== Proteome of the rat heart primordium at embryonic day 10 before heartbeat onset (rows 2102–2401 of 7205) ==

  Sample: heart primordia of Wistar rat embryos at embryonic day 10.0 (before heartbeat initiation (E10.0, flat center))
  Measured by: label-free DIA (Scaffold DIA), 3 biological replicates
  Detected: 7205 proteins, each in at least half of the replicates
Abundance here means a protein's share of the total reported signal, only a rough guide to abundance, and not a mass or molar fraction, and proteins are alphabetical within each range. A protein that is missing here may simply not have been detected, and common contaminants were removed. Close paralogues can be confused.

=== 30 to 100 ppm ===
{"symbol": "A0A0G2K5A4", "protein": "Uncharacterized protein"}
{"symbol": "A0A0G2K7N7", "protein": "Uncharacterized protein"}
{"symbol": "Aaas", "protein": "Achalasia, adrenocortical insufficiency, alacrimia (Allgrove, triple-A) (Predicted), isoform CRA_a"}
{"symbol": "Aatf", "protein": "Protein AATF"}
{"symbol": "Abcb7", "protein": "Iron-sulfur clusters transporter ABCB7, mitochondrial"}
{"symbol": "Abhd14b", "protein": "Putative protein-lysine deacylase ABHD14B"}
{"symbol": "Actn2", "protein": "Actinin alpha 2"}
{"symbol": "Ada", "protein": "Adenosine deaminase"}
{"symbol": "Adi1", "protein": "Acireductone dioxygenase"}
{"symbol": "Afg3l2", "protein": "AFG3-like matrix AAA peptidase subunit 2"}
{"symbol": "Afm", "protein": "Afamin"}
{"symbol": "Agfg1", "protein": "Arf-GAP domain and FG repeat-containing protein 1"}
{"symbol": "Agpat4", "protein": "1-acyl-sn-glycerol-3-phosphate acyltransferase delta"}
{"symbol": "Ajuba", "protein": "LIM domain-containing protein ajuba"}
{"symbol": "Ankfy1", "protein": "Ankyrin repeat and FYVE domain-containing 1"}
{"symbol": "Ankhd1", "protein": "Ankyrin repeat and KH domain-containing 1"}
{"symbol": "Ankle2", "protein": "Ankyrin repeat and LEM domain-containing protein 2"}
{"symbol": "Anxa3", "protein": "Annexin A3"}
{"symbol": "Apmap", "protein": "Adipocyte plasma membrane-associated protein"}
{"symbol": "Appl1", "protein": "Adaptor protein, phosphotyrosine-interacting with PH domain and leucine zipper 1"}
{"symbol": "Arl6", "protein": "ADP-ribosylation factor-like protein 6"}
{"symbol": "Armc8", "protein": "Armadillo repeat-containing protein 8"}
{"symbol": "Atf7ip", "protein": "Activating transcription factor 7-interacting protein"}
{"symbol": "Atp1b3", "protein": "Sodium/potassium-transporting ATPase subunit beta-3"}
{"symbol": "Atp6v1g1", "protein": "V-type proton ATPase subunit G"}
{"symbol": "Bckdhb", "protein": "2-oxoisovalerate dehydrogenase subunit beta, mitochondrial"}
{"symbol": "Bicd2", "protein": "BICD cargo adaptor 2"}
{"symbol": "Blvrb", "protein": "Biliverdin reductase B"}
{"symbol": "Brd2", "protein": "Bromodomain-containing protein 2"}
{"symbol": "Ca14", "protein": "Carbonic anhydrase 14"}
{"symbol": "Capn1", "protein": "Calpain-1 catalytic subunit"}
{"symbol": "Casp3", "protein": "Caspase-3"}
{"symbol": "Ccdc124", "protein": "Coiled-coil domain-containing 124"}
{"symbol": "Ccdc50", "protein": "Coiled-coil domain-containing protein 50"}
{"symbol": "Cdc123", "protein": "Translation initiation factor eIF2 assembly protein"}
{"symbol": "Cep250", "protein": "Centrosomal protein 250"}
{"symbol": "Ces1c", "protein": "Carboxylesterase 1C"}
{"symbol": "Cggbp1", "protein": "CGG triplet repeat binding protein 1 (Predicted)"}
{"symbol": "Chaf1b", "protein": "Chromatin assembly factor 1 subunit B"}
{"symbol": "Chchd3", "protein": "Coiled-coil-helix-coiled-coil-helix domain containing 3 (Predicted), isoform CRA_a"}
{"symbol": "Chmp3", "protein": "Charged multivesicular body protein 3"}
{"symbol": "Clpp", "protein": "ATP-dependent Clp protease proteolytic subunit"}
{"symbol": "Clptm1", "protein": "CLPTM1 regulator of GABA type A receptor forward-trafficking"}
{"symbol": "Cmss1", "protein": "Protein CMSS1"}
{"symbol": "Cog7", "protein": "Conserved oligomeric Golgi complex subunit 7"}
{"symbol": "Copz1", "protein": "Coatomer subunit zeta"}
{"symbol": "Cpd", "protein": "Carboxypeptidase D"}
{"symbol": "Cpq", "protein": "Carboxypeptidase Q"}
{"symbol": "Cpt2", "protein": "Carnitine O-palmitoyltransferase 2, mitochondrial"}
{"symbol": "Crebbp", "protein": "Histone lysine acetyltransferase CREBBP"}
{"symbol": "Crocc", "protein": "Ciliary rootlet coiled-coil, rootletin"}
{"symbol": "Csk", "protein": "Tyrosine-protein kinase CSK"}
{"symbol": "Cstf1", "protein": "Cleavage stimulation factor subunit 1"}
{"symbol": "Cstf2t", "protein": "Cleavage stimulation factor subunit 2, tau variant"}
{"symbol": "Ctsa", "protein": "Carboxypeptidase"}
{"symbol": "Cyb5a", "protein": "Cytochrome b5"}
{"symbol": "Dctn3", "protein": "Dynactin subunit 3"}
{"symbol": "Dctn4", "protein": "Dynactin subunit 4"}
{"symbol": "Ddah1", "protein": "N(G),N(G)-dimethylarginine dimethylaminohydrolase 1"}
{"symbol": "Ddx31", "protein": "DEAD-box helicase 31"}
{"symbol": "Ddx59", "protein": "Probable ATP-dependent RNA helicase DDX59"}
{"symbol": "Dgcr8", "protein": "DGCR8 microprocessor complex subunit"}
{"symbol": "Dis3l2", "protein": "DIS3-like exonuclease 2"}
{"symbol": "Dlst", "protein": "Dihydrolipoyllysine-residue succinyltransferase component of 2-oxoglutarate dehydrogenase complex, mitochondrial"}
{"symbol": "Eefsec", "protein": "Eefsec protein"}
{"symbol": "Emg1", "protein": "EMG1 N1-specific pseudouridine methyltransferase"}
{"symbol": "Emilin1", "protein": "Elastin microfibril interfacer 1"}
{"symbol": "Enoph1", "protein": "Enolase-phosphatase E1"}
{"symbol": "Epm2aip1", "protein": "EPM2A-interacting protein 1"}
{"symbol": "Ermp1", "protein": "Endoplasmic reticulum metallopeptidase 1"}
{"symbol": "Ero1a", "protein": "ERO1-like protein alpha"}
{"symbol": "Etl4", "protein": "Enhancer trap locus 4"}
{"symbol": "Exosc6", "protein": "Exosome component 6"}
{"symbol": "F7FA68", "protein": "THUMP domain-containing protein"}
{"symbol": "Faf2", "protein": "FAS-associated factor 2"}
{"symbol": "Fam114a1", "protein": "Family with sequence similarity 114, member A1"}
{"symbol": "Fancd2", "protein": "Fanconi anemia group D2 protein homolog"}
{"symbol": "Farsa", "protein": "Phenylalanine--tRNA ligase alpha subunit"}
{"symbol": "Fat1", "protein": "FAT atypical cadherin 1"}
{"symbol": "Fbxl19", "protein": "F-box and leucine-rich repeat protein 19"}
{"symbol": "Fdxr", "protein": "NADPH:adrenodoxin oxidoreductase, mitochondrial"}
{"symbol": "Flrt3", "protein": "Leucine-rich repeat transmembrane protein FLRT3"}
{"symbol": "Galnt1", "protein": "Polypeptide N-acetylgalactosaminyltransferase 1"}
{"symbol": "Gcc1", "protein": "GRIP and coiled-coil domain-containing 1"}
{"symbol": "Gemin4", "protein": "Gem (nuclear organelle)-associated protein 4"}
{"symbol": "Gins4", "protein": "DNA replication complex GINS protein SLD5"}
{"symbol": "Gmnn", "protein": "Geminin (Predicted), isoform CRA_a"}
{"symbol": "Gnb2", "protein": "Guanine nucleotide-binding protein G(I)/G(S)/G(T) subunit beta-2"}
{"symbol": "Gpc1", "protein": "Glypican-1"}
{"symbol": "Gphn", "protein": "Gephyrin"}
{"symbol": "Gpx3", "protein": "Glutathione peroxidase 3"}
{"symbol": "Gripap1", "protein": "GRIP1-associated protein 1"}
{"symbol": "Gsr", "protein": "Glutathione reductase"}
{"symbol": "Gtf2e1", "protein": "Transcription initiation factor IIE subunit alpha"}
{"symbol": "Gtf2e2", "protein": "Transcription initiation factor IIE subunit beta"}
{"symbol": "Gtf2f1", "protein": "General transcription factor IIF subunit 1"}
{"symbol": "Gtpbp1", "protein": "GTP-binding protein 1"}
{"symbol": "Gtse1", "protein": "G-2 and S-phase-expressed 1"}
{"symbol": "Hddc2", "protein": "5'-deoxynucleotidase HDDC2"}
{"symbol": "Heatr3", "protein": "HEAT repeat-containing 3"}
{"symbol": "Hgh1", "protein": "Protein HGH1 homolog"}
{"symbol": "Hmga2", "protein": "High mobility group AT-hook 2"}
{"symbol": "Hnrnph2", "protein": "Heterogeneous nuclear ribonucleoprotein H2"}
{"symbol": "Hpcal1", "protein": "Hippocalcin-like protein 1"}
{"symbol": "Ift172", "protein": "Intraflagellar transport protein 172 homolog"}
{"symbol": "Igbp1", "protein": "Immunoglobulin-binding protein 1"}
{"symbol": "Ilkap", "protein": "Integrin-linked kinase-associated serine/threonine phosphatase 2C"}
{"symbol": "Inpp5b", "protein": "Phosphoinositide 5-phosphatase"}
{"symbol": "Ints11", "protein": "Integrator complex subunit 11"}
{"symbol": "Ints7", "protein": "Integrator complex subunit 7"}
{"symbol": "Ints9", "protein": "Integrator complex subunit 9"}
{"symbol": "Iqgap3", "protein": "IQ motif-containing GTPase-activating protein 3"}
{"symbol": "Isy1", "protein": "Pre-mRNA-splicing factor ISY1 homolog"}
{"symbol": "Itga5", "protein": "Integrin alpha 5 (Mapped)"}
{"symbol": "Itga6", "protein": "Integrin subunit alpha 6"}
{"symbol": "Itsn1", "protein": "Intersectin-1"}
{"symbol": "Jam3", "protein": "Junctional adhesion molecule C"}
{"symbol": "Jmjd6", "protein": "Bifunctional arginine demethylase and lysyl-hydroxylase JMJD6"}
{"symbol": "Jpt1", "protein": "Jupiter microtubule associated homolog 1"}
{"symbol": "Kdm5c", "protein": "Lysine demethylase 5C"}
{"symbol": "Kif13b", "protein": "Kinesin family member 13B"}
{"symbol": "Klhl22", "protein": "Kelch-like protein 22"}
{"symbol": "Knstrn", "protein": "Small kinetochore-associated protein"}
{"symbol": "Lactb2", "protein": "Endoribonuclease LACTB2"}
{"symbol": "Lima1", "protein": "LIM domain and actin-binding protein 1"}
{"symbol": "Lmo7", "protein": "LIM domain 7"}
{"symbol": "LOC100359687", "protein": "Mitochondrial ribosomal protein L1-like"}
{"symbol": "LOC100910130", "protein": "Protein FAM50A-like"}
{"symbol": "LOC100910540", "protein": "RNA methyltransferase"}
{"symbol": "LOC100911166", "protein": "RNA pseudouridylate synthase domain containing 2 (Predicted)"}
{"symbol": "LOC103694242", "protein": "Ribosomal_L30_N domain-containing protein"}
{"symbol": "Lrrfip1", "protein": "Leucine-rich repeat flightless-interacting protein 1"}
{"symbol": "Lsm14b", "protein": "LSM family member 14B"}
{"symbol": "Luc7l3", "protein": "LUC7-like 3 pre-mRNA-splicing factor"}
{"symbol": "Map7d3", "protein": "MAP7 domain-containing 3"}
{"symbol": "Mccc2", "protein": "Methylcrotonoyl-CoA carboxylase beta chain, mitochondrial"}
{"symbol": "Mcm3ap", "protein": "Minichromosome maintenance complex component 3-associated protein"}
{"symbol": "Me2", "protein": "Malic enzyme"}
{"symbol": "Mettl16", "protein": "U6 small nuclear RNA (adenine-(43)-N(6))-methyltransferase"}
{"symbol": "Mfge8", "protein": "Lactadherin"}
{"symbol": "Mga", "protein": "MAX dimerization protein MGA"}
{"symbol": "Minpp1", "protein": "Multiple inositol polyphosphate phosphatase 1"}
{"symbol": "Mkln1", "protein": "Muskelin"}
{"symbol": "Mon2", "protein": "Protein MON2 homolog"}
{"symbol": "Mpi", "protein": "Mannose-6-phosphate isomerase"}
{"symbol": "Mpst", "protein": "3-mercaptopyruvate sulfurtransferase"}
{"symbol": "Mre11", "protein": "Double-strand break repair protein MRE11"}
{"symbol": "Mri1", "protein": "Methylthioribose-1-phosphate isomerase"}
{"symbol": "Mrpl24", "protein": "Large ribosomal subunit protein uL24m"}
{"symbol": "Mrpl44", "protein": "Mitochondrial ribosomal protein L44"}
{"symbol": "Mrpl45", "protein": "Mitochondrial ribosomal protein L45"}
{"symbol": "Mrps34", "protein": "Mitochondrial ribosomal protein S34"}
{"symbol": "Mrps9", "protein": "Mitochondrial ribosomal protein S9"}
{"symbol": "Mtch2", "protein": "Mitochondrial carrier 2"}
{"symbol": "Mtx2", "protein": "Metaxin 2"}
{"symbol": "Mug1", "protein": "Murinoglobulin-1"}
{"symbol": "Myl4", "protein": "Myosin light chain 4"}
{"symbol": "Naa30", "protein": "N(alpha)-acetyltransferase 30, NatC catalytic subunit"}
{"symbol": "Ncbp2", "protein": "Nuclear cap-binding protein subunit 2"}
{"symbol": "Ncbp3", "protein": "Nuclear cap-binding protein subunit 3"}
{"symbol": "Ncor2", "protein": "Nuclear receptor co-repressor 2"}
{"symbol": "Nelfa", "protein": "Negative elongation factor complex member A"}
{"symbol": "Nipsnap1", "protein": "4-nitrophenylphosphatase domain and non-neuronal SNAP25-like protein homolog 1 (C. elegans), isoform CRA_b"}
{"symbol": "Nle1", "protein": "Notchless protein homolog 1"}
{"symbol": "Nmd3", "protein": "60S ribosomal export protein NMD3"}
{"symbol": "Nob1", "protein": "RNA-binding protein NOB1"}
{"symbol": "Noc3l", "protein": "Nucleolar complex protein 3 homolog"}
{"symbol": "Nudt10", "protein": "Nudix hydrolase 11"}
{"symbol": "Nudt16l1", "protein": "Nudix hydrolase 16-like 1"}
{"symbol": "Nuf2", "protein": "Kinetochore protein Nuf2"}
{"symbol": "Nup214", "protein": "Nucleoporin 214"}
{"symbol": "Olfml3", "protein": "Olfactomedin-like protein 3"}
{"symbol": "Orc1", "protein": "Origin recognition complex subunit 1"}
{"symbol": "P20759", "protein": "Ig gamma-1 chain C region"}
{"symbol": "Pak1", "protein": "Serine/threonine-protein kinase PAK 1"}
{"symbol": "Pak1ip1", "protein": "PAK1-interacting protein 1"}
{"symbol": "Park7", "protein": "Parkinson disease protein 7 homolog"}
{"symbol": "Pcbp3", "protein": "Poly(rC)-binding protein 3"}
{"symbol": "Pcdh1", "protein": "Protocadherin 1"}
{"symbol": "Pcid2", "protein": "PCI domain-containing 2"}
{"symbol": "Pclaf", "protein": "PCNA-associated factor"}
{"symbol": "Pcnt", "protein": "Pericentrin"}
{"symbol": "Pde5a", "protein": "cGMP-specific 3',5'-cyclic phosphodiesterase"}
{"symbol": "Pdk3", "protein": "Protein-serine/threonine kinase"}
{"symbol": "Pdlim3", "protein": "PDZ and LIM domain protein 3"}
{"symbol": "Pfdn1", "protein": "Prefoldin 1 (Predicted)"}
{"symbol": "Pfdn4", "protein": "Prefoldin subunit 4"}
{"symbol": "Pgm3", "protein": "Phosphoacetylglucosamine mutase"}
{"symbol": "Pgp", "protein": "Glycerol-3-phosphate phosphatase"}
{"symbol": "Phactr4", "protein": "Phosphatase and actin regulator 4"}
{"symbol": "Phf23", "protein": "PHD finger protein 23"}
{"symbol": "Phf3", "protein": "PHD finger protein 3"}
{"symbol": "Phf5a", "protein": "PHD finger-like domain-containing protein 5A"}
{"symbol": "Phldb1", "protein": "Pleckstrin homology-like domain family B member 1"}
{"symbol": "Pias2", "protein": "E3 SUMO-protein ligase PIAS2"}
{"symbol": "Picalm", "protein": "Phosphatidylinositol-binding clathrin assembly protein"}
{"symbol": "Plod3", "protein": "Multifunctional procollagen lysine hydroxylase and glycosyltransferase LH3"}
{"symbol": "Poglut1", "protein": "Protein O-glucosyltransferase 1"}
{"symbol": "Poldip2", "protein": "DNA polymerase delta-interacting protein 2"}
{"symbol": "Polr1b", "protein": "DNA-directed RNA polymerase I subunit RPA2"}
{"symbol": "Polr3d", "protein": "Polymerase (RNA) III (DNA directed) polypeptide D"}
{"symbol": "Ppil3", "protein": "Peptidyl-prolyl cis-trans isomerase-like 3"}
{"symbol": "Ppm1a", "protein": "Protein phosphatase 1A"}
{"symbol": "Ppp2r5e", "protein": "Serine/threonine-protein phosphatase 2A 56 kDa regulatory subunit"}
{"symbol": "Ppp4r1", "protein": "Serine/threonine-protein phosphatase 4 regulatory subunit 1"}
{"symbol": "Prmt3", "protein": "Protein arginine N-methyltransferase 3"}
{"symbol": "Prom1", "protein": "Prominin 1"}
{"symbol": "Prpsap1", "protein": "Phosphoribosyl pyrophosphate synthase-associated protein 1"}
{"symbol": "Ptbp3", "protein": "Polypyrimidine tract-binding protein 3"}
{"symbol": "Pus1", "protein": "Pseudouridylate synthase 1 homolog"}
{"symbol": "R3hcc1", "protein": "R3H domain and coiled-coil-containing 1"}
{"symbol": "Rabggta", "protein": "Geranylgeranyl transferase type-2 subunit alpha"}
{"symbol": "Rap1a", "protein": "Ras-related protein Rap-1A"}
{"symbol": "Rap2c", "protein": "Ras-related protein Rap-2"}
{"symbol": "Rasa1", "protein": "Ras GTPase-activating protein 1"}
{"symbol": "Rbbp5", "protein": "RB-binding protein 5, histone lysine methyltransferase complex subunit"}
{"symbol": "Rbbp6", "protein": "RB-binding protein 6, ubiquitin ligase"}
{"symbol": "Rbm15", "protein": "RCG28930, isoform CRA_b"}
{"symbol": "Rbp4", "protein": "Retinol-binding protein 4"}
{"symbol": "rCG_52671", "protein": "UBX domain-containing protein 7"}
{"symbol": "rCG_63270", "protein": "Transcription factor BTF3"}
{"symbol": "Rexo4", "protein": "RNA exonuclease 4"}
{"symbol": "RGD1311345", "protein": "Queuosine salvage protein"}
{"symbol": "Rheb", "protein": "GTP-binding protein Rheb"}
{"symbol": "Rnps1", "protein": "RNA-binding protein with serine-rich domain 1"}
{"symbol": "Rpl11", "protein": "Large ribosomal subunit protein uL5"}
{"symbol": "Rps6ka3", "protein": "Ribosomal protein S6 kinase"}
{"symbol": "Rrp1", "protein": "Ribosomal RNA processing 1 homolog (S. cerevisiae)"}
{"symbol": "Rrs1", "protein": "Ribosome biogenesis regulatory protein homolog"}
{"symbol": "Rwdd1", "protein": "RWD domain-containing protein 1"}
{"symbol": "Sdhc", "protein": "Succinate dehydrogenase cytochrome b560 subunit, mitochondrial"}
{"symbol": "Sec11a", "protein": "Signal peptidase complex catalytic subunit SEC11A"}
{"symbol": "Sephs1", "protein": "Selenide, water dikinase"}
{"symbol": "Septin6", "protein": "Septin"}
{"symbol": "Serpina4", "protein": "Serine (Or cysteine) proteinase inhibitor, clade A (Alpha-1 antiproteinase, antitrypsin), member 4"}
{"symbol": "Serpinb9", "protein": ""}
{"symbol": "Sf3b6", "protein": "Splicing factor 3B, subunit 6"}
{"symbol": "Sh3bp4", "protein": "SH3 domain-binding protein 4"}
{"symbol": "Sh3pxd2b", "protein": "SH3 and PX domains 2B"}
{"symbol": "Sirt1", "protein": "NAD-dependent protein deacetylase sirtuin-1"}
{"symbol": "Slc25a24", "protein": "Mitochondrial adenyl nucleotide antiporter SLC25A24"}
{"symbol": "Slf2", "protein": "SMC5-SMC6 complex localization factor 2"}
{"symbol": "Slirp", "protein": "RCG20695, isoform CRA_b"}
{"symbol": "Smndc1", "protein": "Survival of motor neuron-related-splicing factor 30"}
{"symbol": "Snx6", "protein": "Sorting nexin"}
{"symbol": "Sod2", "protein": "Superoxide dismutase [Mn], mitochondrial"}
{"symbol": "Sort1", "protein": "Sortilin"}
{"symbol": "Spats2", "protein": "Spermatogenesis-associated, serine-rich 2"}
{"symbol": "Spcs2", "protein": "Signal peptidase complex subunit 2"}
{"symbol": "Sptlc2", "protein": "Serine palmitoyltransferase 2"}
{"symbol": "Srp14", "protein": "Signal recognition particle 14 kDa protein"}
{"symbol": "Ssr4", "protein": "Translocon-associated protein subunit delta"}
{"symbol": "Stag1", "protein": "Stromal antigen 1"}
{"symbol": "Stk26", "protein": "Serine/threonine kinase 26"}
{"symbol": "Strn3", "protein": "Striatin-3"}
{"symbol": "Stt3b", "protein": "Dolichyl-diphosphooligosaccharide--protein glycotransferase"}
{"symbol": "Stxbp1", "protein": "Syntaxin-binding protein 1"}
{"symbol": "Sugp1", "protein": "SURP and G-patch domain-containing protein 1"}
{"symbol": "Swi5", "protein": "DNA repair protein SWI5 homolog"}
{"symbol": "Tatdn1", "protein": "TatD DNase domain-containing 1"}
{"symbol": "Tax1bp1", "protein": "Tax1-binding protein 1 homolog"}
{"symbol": "Tbc1d17", "protein": "TBC1 domain family, member 17"}
{"symbol": "Tbl1x", "protein": "Transducin (Beta)-like 1 X-linked (Predicted)"}
{"symbol": "Tgs1", "protein": "Trimethylguanosine synthase"}
{"symbol": "Thbs1", "protein": "Thrombospondin 1"}
{"symbol": "Timp3", "protein": "Metalloproteinase inhibitor 3"}
{"symbol": "Tmed2", "protein": "Transmembrane emp24 domain-containing protein 2"}
{"symbol": "Tmed5", "protein": "Transmembrane emp24 domain-containing protein 5"}
{"symbol": "Tmem263", "protein": "RGD1563325 protein"}
{"symbol": "Tpd52", "protein": "Tumor protein D52"}
{"symbol": "Tra2a", "protein": "Tra2a protein"}
{"symbol": "Trmt2a", "protein": "RCG36750, isoform CRA_a"}
{"symbol": "Trmt6", "protein": "tRNA (adenine(58)-N(1))-methyltransferase non-catalytic subunit TRM6"}
{"symbol": "Tuba1c", "protein": "Tubulin alpha-1C chain"}
{"symbol": "Tubal3", "protein": "Tubulin alpha chain"}
{"symbol": "Tubb4a", "protein": "Tubulin beta chain"}
{"symbol": "Tubgcp2", "protein": "Gamma-tubulin complex component"}
{"symbol": "Tut4", "protein": "Terminal uridylyl transferase 4"}
{"symbol": "Uap1", "protein": "UDP-N-acetylglucosamine pyrophosphorylase 1"}
{"symbol": "Ube2z", "protein": "Ubiquitin-conjugating enzyme E2 Z"}
{"symbol": "Ubl4a", "protein": "Ubiquitin-like protein 4A"}
{"symbol": "Ublcp1", "protein": "Ubiquitin-like domain-containing CTD phosphatase 1"}
{"symbol": "Uck2", "protein": "Uridine-cytidine kinase 2"}
{"symbol": "Uhrf2", "protein": "RING-type E3 ubiquitin transferase"}
{"symbol": "Uqcrq", "protein": "Cytochrome b-c1 complex subunit 8"}
{"symbol": "Urb2", "protein": "URB2 ribosome biogenesis homolog"}
{"symbol": "Utp4", "protein": "Cirrhosis, autosomal recessive 1A (Human)"}
{"symbol": "Virma", "protein": "Vir-like m6A methyltransferase-associated"}
{"symbol": "Vps36", "protein": "Vacuolar protein-sorting-associated protein 36"}
{"symbol": "Vps45", "protein": "Vacuolar protein sorting-associated protein 45"}
{"symbol": "Wasf2", "protein": "Wiskott-Aldrich syndrome protein family member"}
{"symbol": "Wdr26", "protein": "WD repeat-containing protein 26"}
{"symbol": "Wdr43", "protein": "WD repeat-containing protein 43"}
{"symbol": "Wdr89", "protein": "WD repeat-containing protein 89"}
{"symbol": "Yju2", "protein": "Splicing factor YJU2"}
{"symbol": "Ythdf1", "protein": "YTH N(6)-methyladenosine RNA-binding protein 1"}
{"symbol": "Zc3h18", "protein": "Zinc finger CCCH domain-containing protein 18"}
{"symbol": "Zcchc8", "protein": "TRAMP-like complex RNA-binding factor ZCCHC8"}
{"symbol": "Zfp428", "protein": "Zinc finger protein 428"}
{"symbol": "Zfp593", "protein": "Zinc finger protein 593"}